== APMAP, Adipocyte plasma membrane-associated protein in Macaca fascicularis [A0A2K5V684] ==

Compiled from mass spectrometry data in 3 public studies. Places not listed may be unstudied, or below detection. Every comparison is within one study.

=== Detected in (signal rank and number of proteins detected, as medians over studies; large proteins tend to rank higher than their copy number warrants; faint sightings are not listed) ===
• liver	#370 of 4300 (1 study)
• cerebral cortex	#750 of 5300 (1 study)
• spinal cord	#750 of 5200 (1 study)

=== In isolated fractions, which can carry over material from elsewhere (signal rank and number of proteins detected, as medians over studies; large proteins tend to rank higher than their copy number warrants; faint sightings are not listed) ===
• cerebral cortex, synaptosomes	#640 of 7900 (1 study)